## MIB2 – E3 ubiquitin-protein ligase MIB2 in Gallus gallus

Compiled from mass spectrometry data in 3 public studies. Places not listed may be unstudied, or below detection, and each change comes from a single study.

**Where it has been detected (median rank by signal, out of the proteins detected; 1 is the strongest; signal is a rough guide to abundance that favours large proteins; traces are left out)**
DT40 cells — no. 2300 of 6100 (1 study)
chondrogenic micromass culture — no. 3400 of 5900 (1 study)
bursa of Fabricius (Gallus gallus with Reticuloendotheliosis virus) — no. 3400 of 5600 (1 study)